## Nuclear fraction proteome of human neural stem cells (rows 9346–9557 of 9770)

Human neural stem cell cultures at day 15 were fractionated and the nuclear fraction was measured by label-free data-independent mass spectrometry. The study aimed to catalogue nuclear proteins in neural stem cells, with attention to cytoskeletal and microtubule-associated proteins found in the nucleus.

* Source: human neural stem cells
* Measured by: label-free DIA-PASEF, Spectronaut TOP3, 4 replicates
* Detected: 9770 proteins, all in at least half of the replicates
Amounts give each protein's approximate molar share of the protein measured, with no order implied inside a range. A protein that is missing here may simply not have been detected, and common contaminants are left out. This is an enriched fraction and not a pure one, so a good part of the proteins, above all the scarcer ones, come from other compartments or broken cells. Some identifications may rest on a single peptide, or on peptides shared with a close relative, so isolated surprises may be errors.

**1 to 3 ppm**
Symbol,Accession,Description,Known location
ABHD3,Q8WU67,Phospholipase ABHD3,membrane
ABLIM2,Q6H8Q1,Actin-binding LIM protein 2,cytoplasm
ADAM23,O75077,Disintegrin and metalloproteinase domain-containing protein 23,cell membrane and secreted
ADAT3,Q96EY9,Probable inactive tRNA-specific adenosine deaminase-like protein 3,
ADCK1,Q86TW2,AarF domain-containing protein kinase 1,mitochondrion
ADGRB2,O60241,Adhesion G protein-coupled receptor B2,cell membrane and secreted
ADGRG6,Q86SQ4,Adhesion G-protein coupled receptor G6,cell membrane
AFF3,P51826,AF4/FMR2 family member 3,nucleus
AGFG2,O95081,Arf-GAP domain and FG repeat-containing protein 2,
AHR,P35869,Aryl hydrocarbon receptor,cytoplasm and nucleus
AKAP5,P24588,A-kinase anchor protein 5,postsynaptic recycling endosome membrane and cell projection
AMH,P03971,Muellerian-inhibiting factor,secreted
ANKRD45,Q5TZF3,Ankyrin repeat domain-containing protein 45,cytoplasm and midbody
ANKRD49,Q8WVL7,Ankyrin repeat domain-containing protein 49,nucleus
APC2,O95996,Adenomatous polyposis coli protein 2,cytoplasm and cytoskeleton
APEX2,Q9UBZ4,DNA-(apurinic or apyrimidinic site) endonuclease 2,nucleus and cytoplasm
ARHGEF25,Q86VW2,Rho guanine nucleotide exchange factor 25,cell membrane and cytoplasm
ATF7IP2,Q5U623,Activating transcription factor 7-interacting protein 2,nucleus
ATG4A,Q8WYN0,Cysteine protease ATG4A,cytoplasm
ATRNL1,Q5VV63,Attractin-like protein 1,membrane
BCL9,O00512,B-cell CLL/lymphoma 9 protein,nucleus
BRD10,Q5HYC2,Uncharacterized bromodomain-containing protein 10,nucleus
BRF2,Q9HAW0,Transcription factor IIIB 50 kDa subunit,nucleus
C1orf21,Q9H246,Uncharacterized protein C1orf21,
CA3,P07451,Carbonic anhydrase 3,cytoplasm
CACNB2,Q08289,Voltage-dependent L-type calcium channel subunit beta-2,cell membrane and sarcolemma
CAPN15,O75808,Calpain-15,
CCDC120,Q96HB5,Coiled-coil domain-containing protein 120,cytoplasm and cytoskeleton
CCDC13,Q8IYE1,Coiled-coil domain-containing protein 13,cytoplasm and cytoskeleton
CCDC91,Q7Z6B0,Coiled-coil domain-containing protein 91,membrane and Golgi
CCNDBP1,O95273,Cyclin-D1-binding protein 1,cytoplasm and nucleus
CCT6B,Q92526,T-complex protein 1 subunit zeta-2,cytoplasm
CD3E,P07766,T-cell surface glycoprotein CD3 epsilon chain,cell membrane
CD44,P16070,CD44 antigen,cell membrane and cell projection
CDC42SE1,Q9NRR8,CDC42 small effector protein 1,cytoplasm and cytoskeleton
CDH13,P55290,Cadherin-13,cell membrane and cytoplasm
CHDH,Q8NE62,"Choline dehydrogenase, mitochondrial",mitochondrion
CHM,P24386,Rab proteins geranylgeranyltransferase component A 1,cytoplasm and cytosol
CLTCL1,P53675,Clathrin heavy chain 2,cytoplasmic vesicle membrane and membrane
CMTR2,Q8IYT2,Cap-specific mRNA (nucleoside-2'-O-)-methyltransferase 2,nucleus and cytoplasm
CRTC2,Q53ET0,CREB-regulated transcription coactivator 2,cytoplasm and nucleus
CRYBA1,P05813,Beta-crystallin A3,
CRYM,Q14894,Ketimine reductase mu-crystallin,cytoplasm
CTBS,Q01459,Di-N-acetylchitobiase,lysosome
CTSH,P09668,Pro-cathepsin H,lysosome
CYP4B1,P13584,Cytochrome P450 4B1,endoplasmic reticulum and microsome membrane
DCAF4,Q8WV16,DDB1- and CUL4-associated factor 4,
DCAF6,Q58WW2,DDB1- and CUL4-associated factor 6,nucleus
DLGAP1,O14490,Disks large-associated protein 1,cell membrane and postsynaptic density
DMRTA1,Q5VZB9,Doublesex- and mab-3-related transcription factor A1,nucleus
DNLZ,Q5SXM8,DNL-type zinc finger protein,mitochondrion
DOCK3,Q8IZD9,Dedicator of cytokinesis protein 3,cytoplasm
DPH2,Q9BQC3,2-(3-amino-3-carboxypropyl)histidine synthase subunit 2,
DVL1,O14640,Segment polarity protein dishevelled homolog DVL-1,cell membrane and cytoplasm
ECEL1,O95672,Endothelin-converting enzyme-like 1,membrane
EIF2AK1,Q9BQI3,Eukaryotic translation initiation factor 2-alpha kinase 1,
EIF4EBP2,Q13542,Eukaryotic translation initiation factor 4E-binding protein 2,cytoplasm and nucleus
EOMES,O95936,Eomesodermin homolog,nucleus
ETFRF1,Q6IPR1,Electron transfer flavoprotein regulatory factor 1,mitochondrion
EVA1B,Q9NVM1,Protein eva-1 homolog B,membrane
FAIM,Q9NVQ4,Fas apoptotic inhibitory molecule 1,cytoplasm
FAM114A1,Q8IWE2,Protein NOXP20,cytoplasm
FAM221A,A4D161,Protein FAM221A,
FASTK,Q14296,Fas-activated serine/threonine kinase,mitochondrion
FBXL4,Q9UKA2,F-box/LRR-repeat protein 4,cytoplasm and nucleus
FBXW7,Q969H0,F-box/WD repeat-containing protein 7,nucleus and nucleoplasm
FEM1C,Q96JP0,Protein fem-1 homolog C,
FHIT,P49789,Bis(5'-adenosyl)-triphosphatase,cytoplasm and mitochondrion
FOXE3,Q13461,Forkhead box protein E3,nucleus
GALK2,Q01415,N-acetylgalactosamine kinase,
GALNT13,Q8IUC8,Polypeptide N-acetylgalactosaminyltransferase 13,Golgi
GAS2L1,Q99501,GAS2-like protein 1,cytoplasm and cytoskeleton
GDAP1L1,Q96MZ0,Ganglioside-induced differentiation-associated protein 1-like 1,
GIMAP7,Q8NHV1,GTPase IMAP family member 7,lipid droplet and cytoplasm
GLCE,O94923,D-glucuronyl C5-epimerase,Golgi
GOLGA1,Q92805,Golgin subfamily A member 1,Golgi and cytoplasmic vesicle
GON7,Q9BXV9,EKC/KEOPS complex subunit GON7,nucleus
GRM2,Q14416,Metabotropic glutamate receptor 2,cell membrane and synapse
GSTM4,Q03013,Glutathione S-transferase Mu 4,cytoplasm
HBEGF,Q99075,Proheparin-binding EGF-like growth factor,secreted and extracellular space
HDAC5,Q9UQL6,Histone deacetylase 5,nucleus and cytoplasm
HERPUD1,Q15011,Homocysteine-responsive endoplasmic reticulum-resident ubiquitin-like domain member 1 protein,endoplasmic reticulum
HTATIP2,Q9BUP3,Protein HTATIP2,cytoplasm
HYI,Q5T013,Putative hydroxypyruvate isomerase,
ICOSLG,O75144,ICOS ligand,cell membrane
IGFBPL1,Q8WX77,Insulin-like growth factor-binding protein-like 1,secreted
INSM1,Q01101,Insulinoma-associated protein 1,nucleus
ISL1,P61371,Insulin gene enhancer protein ISL-1,nucleus
IVL,P07476,Involucrin,cytoplasm
KATNBL1,Q9H079,KATNB1-like protein 1,nucleus and cytoplasm
KCNMB4,Q86W47,Calcium-activated potassium channel subunit beta-4,membrane
KIF4B,Q2VIQ3,Chromosome-associated kinesin KIF4B,nucleus and cytoplasm
KLF7,O75840,Krueppel-like factor 7,nucleus
KLHL14,Q9P2G3,Kelch-like protein 14,cytoplasm and cytosol
LGR5,O75473,Leucine-rich repeat-containing G-protein coupled receptor 5,cell membrane and Golgi
LHFPL6,Q9Y693,LHFPL tetraspan subfamily member 6 protein,membrane
LRRC45,Q96CN5,Leucine-rich repeat-containing protein 45,cytoplasm and cytoskeleton
LZTR1,Q8N653,Leucine-zipper-like transcriptional regulator 1,endomembrane system and recycling endosome
MAGI2,Q86UL8,"Membrane-associated guanylate kinase, WW and PDZ domain-containing protein 2",cytoplasm and late endosome
MAN1A1,P33908,"Mannosyl-oligosaccharide 1,2-alpha-mannosidase IA",Golgi
MAN1C1,Q9NR34,"Mannosyl-oligosaccharide 1,2-alpha-mannosidase IC",Golgi
MAPK1IP1L,Q8NDC0,MAPK-interacting and spindle-stabilizing protein-like,
MATN3,O15232,Matrilin-3,secreted
METRN,Q9UJH8,Meteorin,secreted
MMACHC,Q9Y4U1,Cyanocobalamin reductase / alkylcobalamin dealkylase,cytoplasm and cytosol
MRFAP1L2,B2RBV5,MORF4 family associated protein 1 like 2,
MTMR7,Q9Y216,Phosphatidylinositol-3-phosphate phosphatase MTMR7,cytoplasm and endomembrane system
MTMR8,Q96EF0,"Phosphatidylinositol-3,5-bisphosphate 3-phosphatase MTMR8",nucleus
MVP,Q14764,Major vault protein,cytoplasm and nucleus
MZF1,P28698,Myeloid zinc finger 1,nucleus
NAA80,Q93015,N-alpha-acetyltransferase 80,cytoplasm and cytosol
NCKAP5L,Q9HCH0,Nck-associated protein 5-like,cytoplasm and cytoskeleton
NDFIP2,Q9NV92,NEDD4 family-interacting protein 2,endosome membrane and Golgi
NLRC5,Q86WI3,Protein NLRC5,cytoplasm
NOCT,Q9UK39,Nocturnin,cytoplasm and nucleus
NUDT10,Q8NFP7,Diphosphoinositol polyphosphate phosphohydrolase 3-alpha,cytoplasm
NUDT19,A8MXV4,Acyl-coenzyme A diphosphatase NUDT19,peroxisome
OXSM,Q9NWU1,"3-oxoacyl-[acyl-carrier-protein] synthase, mitochondrial",mitochondrion
PARM1,Q6UWI2,Prostate androgen-regulated mucin-like protein 1,cell membrane and Golgi
PDE3A,Q14432,"cGMP-inhibited 3',5'-cyclic phosphodiesterase 3A",membrane and cytoplasm
PDGFC,Q9NRA1,Platelet-derived growth factor C,cytoplasm and cytosol
PEX6,Q13608,Peroxisomal ATPase PEX6,cytoplasm and cytosol
PFKFB3,Q16875,"6-phosphofructo-2-kinase/fructose-2,6-bisphosphatase 3",
PGBD2,Q6P3X8,PiggyBac transposable element-derived protein 2,
PGPEP1,Q9NXJ5,Pyroglutamyl-peptidase 1,cytoplasm
PHYHD1,Q5SRE7,Phytanoyl-CoA dioxygenase domain-containing protein 1,
PITPNC1,Q9UKF7,Cytoplasmic phosphatidylinositol transfer protein 1,cytoplasm
PLA2G4A,P47712,Cytosolic phospholipase A2,cytoplasm and Golgi
PLEKHG5,O94827,Pleckstrin homology domain-containing family G member 5,cytoplasm and perinuclear region
PNMA8C,A0A1B0GUJ8,Paraneoplastic antigen-like protein 8C,
PODXL2,Q9NZ53,Podocalyxin-like protein 2,membrane
PPIC,P45877,Peptidyl-prolyl cis-trans isomerase C,cytoplasm
PPP1R14C,Q8TAE6,Protein phosphatase 1 regulatory subunit 14C,cytoplasm and membrane
PPP1R15B,Q5SWA1,Protein phosphatase 1 regulatory subunit 15B,
PPP3CC,P48454,Serine/threonine-protein phosphatase 2B catalytic subunit gamma isoform,mitochondrion
PRDM5,Q9NQX1,PR domain zinc finger protein 5,nucleus
PRELP,P51888,Prolargin,secreted and extracellular space
PRIMPOL,Q96LW4,DNA-directed primase/polymerase protein,nucleus and mitochondrion
PRKCB,P05771,Protein kinase C beta type,cytoplasm and nucleus
PYGO2,Q9BRQ0,Pygopus homolog 2,nucleus
PYROXD1,Q8WU10,Pyridine nucleotide-disulfide oxidoreductase domain-containing protein 1,nucleus and cytoplasm
RAB27B,O00194,Ras-related protein Rab-27B,membrane and late endosome
RAB3A,P20336,Ras-related protein Rab-3A,cytoplasm and cytosol
RNF14,Q9UBS8,E3 ubiquitin-protein ligase RNF14,cytoplasm and nucleus
RNF166,Q96A37,E3 ubiquitin-protein ligase RNF166,cytoplasm
RNFT1,Q5M7Z0,E3 ubiquitin-protein ligase RNFT1,endoplasmic reticulum
RPS6KA5,O75582,Ribosomal protein S6 kinase alpha-5,nucleus and cytoplasm
RTEL1,Q9NZ71,Regulator of telomere elongation helicase 1,nucleus
RTN4RL1,Q86UN2,Reticulon-4 receptor-like 1,cell membrane and membrane raft
S100A4,P26447,Protein S100-A4,secreted and nucleus
SCML1,Q9UN30,Sex comb on midleg-like protein 1,nucleus
SERPINB1,P30740,Leukocyte elastase inhibitor,secreted and cytoplasm
SETD9,Q8NE22,SET domain-containing protein 9,
SFN,P31947,14-3-3 protein sigma,cytoplasm and nucleus
SGSM2,O43147,Small G protein signaling modulator 2,cytoplasm and melanosome
SH2D5,Q6ZV89,SH2 domain-containing protein 5,postsynaptic density
SIAH1,Q8IUQ4,E3 ubiquitin-protein ligase SIAH1,cytoplasm and nucleus
SIGIRR,Q6IA17,Single Ig IL-1-related receptor,membrane
SLC25A28,Q96A46,Mitoferrin-2,mitochondrion
SLC25A42,Q86VD7,Mitochondrial coenzyme A transporter SLC25A42,mitochondrion
SNAPC2,Q13487,snRNA-activating protein complex subunit 2,nucleus
SPA17,Q15506,Sperm surface protein Sp17,membrane
SPATA2,Q9UM82,Spermatogenesis-associated protein 2,cytoplasm and nucleus
SPRED1,Q7Z699,"Sprouty-related, EVH1 domain-containing protein 1",cell membrane and membrane
STARD10,Q9Y365,START domain-containing protein 10,cell projection and cilium
STAT6,P42226,Signal transducer and activator of transcription 6,cytoplasm and nucleus
STRADA,Q7RTN6,STE20-related kinase adapter protein alpha,nucleus and cytoplasm
TBC1D14,Q9P2M4,TBC1 domain family member 14,Golgi
TBC1D8B,Q0IIM8,TBC1 domain family member 8B,cytoplasm and cytosol
TENT4A,Q5XG87,Terminal nucleotidyltransferase 4A,cytoplasm and nucleus
TET3,O43151,Methylcytosine dioxygenase TET3,nucleus and cytoplasm
TFAP2A,P05549,Transcription factor AP-2-alpha,nucleus
TFPI,P10646,Tissue factor pathway inhibitor,secreted and microsome membrane
TGDS,O95455,"dTDP-D-glucose 4,6-dehydratase",
THBS3,P49746,Thrombospondin-3,
TIMP1,P01033,Metalloproteinase inhibitor 1,secreted
TK2,O00142,"Thymidine kinase 2, mitochondrial",mitochondrion
TMCC2,O75069,Transmembrane and coiled-coil domains protein 2,endoplasmic reticulum
TMEM175,Q9BSA9,Endosomal/lysosomal proton channel TMEM175,endosome membrane and lysosome
TMEM74,Q96NL1,Transmembrane protein 74,lysosome and cytoplasmic vesicle
TRAM1L1,Q8N609,Translocating chain-associated membrane protein 1-like 1,endoplasmic reticulum
TRPM3,Q9HCF6,Transient receptor potential cation channel subfamily M member 3,cell membrane
TSBP1,Q5SRN2,Testis-expressed basic protein 1,membrane
TSPYL5,Q86VY4,Testis-specific Y-encoded-like protein 5,
TTLL5,Q6EMB2,Tubulin polyglutamylase TTLL5,cell projection and cilium
TUFT1,Q9NNX1,Tuftelin,secreted
TXNDC11,Q6PKC3,Thioredoxin domain-containing protein 11,endoplasmic reticulum
UBOX5,O94941,RING finger protein 37,nucleus
UBXN2A,P68543,UBX domain-containing protein 2A,Golgi and endoplasmic reticulum
USP27X,A6NNY8,Ubiquitin carboxyl-terminal hydrolase 27,cytoplasm and cytosol
UVSSA,Q2YD98,UV-stimulated scaffold protein A,chromosome
WSCD1,Q658N2,Sialate:O-sulfotransferase 1,Golgi
XRCC3,O43542,DNA repair protein XRCC3,nucleus and cytoplasm
ZCCHC14,Q8WYQ9,Zinc finger CCHC domain-containing protein 14,
ZDHHC14,Q8IZN3,Palmitoyltransferase ZDHHC14,endoplasmic reticulum and Golgi
ZFP3,Q96NJ6,Zinc finger protein 3 homolog,nucleus
ZFYVE1,Q9HBF4,Zinc finger FYVE domain-containing protein 1,Golgi and endoplasmic reticulum
ZKSCAN5,Q9Y2L8,Zinc finger protein with KRAB and SCAN domains 5,nucleus
ZNF107,Q9UII5,Zinc finger protein 107,nucleus
ZNF112,Q9UJU3,Zinc finger protein 112,nucleus
ZNF124,Q15973,Zinc finger protein 124,nucleus
ZNF16,P17020,Zinc finger protein 16,nucleus
ZNF197,O14709,Zinc finger protein 197,nucleus
ZNF213,O14771,Zinc finger protein 213,nucleus
ZNF234,Q14588,Zinc finger protein 234,nucleus
ZNF431,Q8TF32,Zinc finger protein 431,nucleus
ZNF497,Q6ZNH5,Zinc finger protein 497,nucleus
ZNF615,Q8N8J6,Zinc finger protein 615,nucleus
ZNF792,Q3KQV3,Zinc finger protein 792,nucleus
ZNF808,Q8N4W9,Zinc finger protein 808,nucleus
ZRSR2P1,Q15695,U2 small nuclear ribonucleoprotein auxiliary factor 35 kDa subunit-related protein 1,nucleus
ZSCAN32,Q9NX65,Zinc finger and SCAN domain-containing protein 32,nucleus